NTR2 (Pre-mRNA-splicing factor NTR2) in Saccharomyces cerevisiae [P36118]

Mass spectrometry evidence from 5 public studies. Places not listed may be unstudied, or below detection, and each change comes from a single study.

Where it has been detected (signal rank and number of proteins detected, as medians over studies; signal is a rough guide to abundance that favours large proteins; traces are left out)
  cultured cells	no. 2300 of 3500 (3 studies, 1700 to 3000)

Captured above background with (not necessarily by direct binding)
  Prp43-TAP pull-down vs untagged control pull-down, in TAP pull-downs from Saccharomyces cerevisiae BY4741 cells grown in YPD: quantified only in Prp43-TAP (n=4)
  FLAG-tagged Jlp2 pull-down vs HA-tagged Jlp2 control, in anti-FLAG pull-downs from Saccharomyces cerevisiae cells: quantified only in Jlp2-FLAG (n=4)